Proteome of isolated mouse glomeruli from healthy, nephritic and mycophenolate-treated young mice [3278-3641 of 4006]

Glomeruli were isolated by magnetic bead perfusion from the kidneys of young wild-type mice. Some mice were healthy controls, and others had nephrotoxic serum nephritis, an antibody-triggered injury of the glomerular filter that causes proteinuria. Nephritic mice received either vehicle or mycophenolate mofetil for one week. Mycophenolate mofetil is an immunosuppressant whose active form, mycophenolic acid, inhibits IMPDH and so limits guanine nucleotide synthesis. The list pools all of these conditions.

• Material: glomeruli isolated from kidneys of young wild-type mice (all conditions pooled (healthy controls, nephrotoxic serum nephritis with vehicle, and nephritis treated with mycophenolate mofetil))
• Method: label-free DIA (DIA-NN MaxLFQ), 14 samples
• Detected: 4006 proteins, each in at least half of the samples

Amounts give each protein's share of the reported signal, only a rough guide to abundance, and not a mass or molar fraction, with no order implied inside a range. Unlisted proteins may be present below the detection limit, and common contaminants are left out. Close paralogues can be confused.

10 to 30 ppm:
Abcd1; Abhd10; Aldh18a1; Aldh8a1; Ampd3; Ankfy1; Apod; Arfgap2; Arhgap27.
Ash2l; Atp13a3; Bag6; Bcl2l1; Ccdc86; Cdk5rap3; Cnot10; Ctdspl2; Cybb.
Dach1; Denr; Dynlt1; Ecm1; Ei24; Elac2; Emcn; Epha2; Fdps.
Fhip2a; Galk2; Galnt3; Glrx5; Guk1; Herpud1; Hscb; Igbp1; Il6st.
Itgb4; Jmjd1c; Khdrbs3; Lmf2; Lpl; Lsm2; Lsm6; Luc7l3; Lypla2.
Magt1; Maz; Mcm6; Metap1; Mettl9; Mfn2; Mpo; Mrgprf; Mrpl4.
Mrpl47; Myom1; Nmi; Nmnat1; Nrbp1; Nudt12; Nup37; Nup50; Pard3b.
Pdk1; Pdpr; Phax; Pigk; Pip5k1a; Pkn2; Plcg1; Pnkd; Polr2g.
Postn; Ppie; Ppig; Ptrh2; Rab6b; Rabep1; Rasl11a; Samd9l; Sdhaf1.
Sgk2; Sh3kbp1; Sigirr; Slc13a1; Slc25a17; Slc27a4; Slc39a10; Smpd2; Stau1.
Sugp1; Syne3; Synj2bp; Syvn1; Szrd1; Tanc1; Tbc1d8b; Tcaf2; Thoc6.
Tollip; Trappc4; Trpm4; Ttc1; Ube2k; Usp4; Vbp1; Vipas39; Vps50.
Wdr91; Wwox; Zfp2; Znf638; Zzef1.

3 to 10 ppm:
Abca3; Abca7; Abhd6; Acan; Acsl3; Adamts5; Adcy9; Adipoq; Agpat1; Aimp1; Akap9; Akt2; Ambp; Amfr; Anapc2; Anp32e; Apex1; Appl2; Armc8; Ate1; Atg16l1; Atp2c1; Atp6ap1.
Atp6v0a2; Baz1a; Bckdk; Becn1; Bmal1; Brix1; Cab39l; Casc3; Casp3; Cc2d1a; Ccdc127; Ccdc9; Cdk5; Cfp; Clasp1; Clec14a; Cog3; Coq8a; Cpne4; Cst3; Cul4b; Dab2ip; Dazap1.
Ddx27; Ddx39a; Ddx6; Diablo; Dis3; Dnajc12; Dnajc2; Dnmt1; Dpagt1; Dpf2; Eif3m; Elmod2; Emc4; Enpp4; Erh; Exosc10; Fam114a2; Flt1; Fnbp1; Fras1; Ftsj3; Fyco1; Gas6.
Get3; Gfer; Gga1; Gmppa; Gnl2; Golga3; Golm2; Gpatch8; Gpm6a; Gps1; Gstm5; Hdac2; Hdac6; Hectd1; Helz2; Heph; Hgd; Hgs; Hint3; Hmgcs1; Htra1; Hykk; Ifi211.
Ilvbl; Ipo7; Isca1; Iyd; Kalrn; Kat7; Kdm1a; Keap1; Las1l; Lemd3; Lmf1; Lpcat1; Lrrfip2; Lxn; Manba; Mapkap1; Mcmbp; Men1; Mfsd4a; Mrpl10; Mrpl30; Mrpl39; Mrpl54.
mt-Nd2; Mta1; Mtss1; Myh8; Myl4; Naa35; Nacc1; Nbea; Ncbp3; Ncoa7; Ndufaf1; Necap2; Nexn; Nfia; Nfkb2; Nfyc; Nln; Noc2l; Notch1; Nox4; Nucb2; Nudcd2; Nup160.
Nup35; Nup54; Nup62; Osbpl10; Ostc; P3h2; Pafah1b2; Palm3; Parp4; Paxbp1; Pbxip1; Pcbp3; Pdlim2; Pdpk1; Pdpn; Phldb1; Phrf1; Pigo; Pik3r4; Plau; Plcg2; Plekhh3; Polr1c.
Ppwd1; Prkra; Psmb5; Psmg1; Ptdss1; Ptgfrn; Ptprc; Pts; Pxdn; Pycr3; Pyroxd2; UPF0461 protein C5orf24 homolog (Q80X32); Rabggtb; Rasgrp2; Rbbp6; Rbbp9; Rbm26; Rbm27; Rbpj; Rnmt; Rpp30; Rprd1b; Rps23.
Rps6ka4; Rptor; Rrp1; Rusf1; Rwdd1; Sart1; Scamp2; Selenoo; Setd1a; Sf3b4; Sh2d4a; Sipa1l3; Slc25a30; Slc25a36; Slc30a7; Slc4a7; Smc4; Snx18; Sox17; Sqstm1; Srgap1; Srpk2; Ssbp3.
Stim2; Stk3; Sts; Tacc1; Taf7; Tars2; Tars3; Tdrp; Tie1; Timm23; Tmcc3; Tmem176b; Tmem177; Tmem63b; Tnfaip2; Tnnc2; Tnpo2; Top2a; Tppp3; Trappc13; Trim24; Trim56; Tsc2.
Ubap2l; Ube4a; Uchl5; Uckl1; Ufsp2; Ugdh; Uqcc1; Usp47; Utp14a; Vps16; Vps35l; Vps37c; Wdr5; Wnk1; Zc3h13; Zc3hav1; Zfp37; Zhx2; Zmynd11; Znf787; Znf800.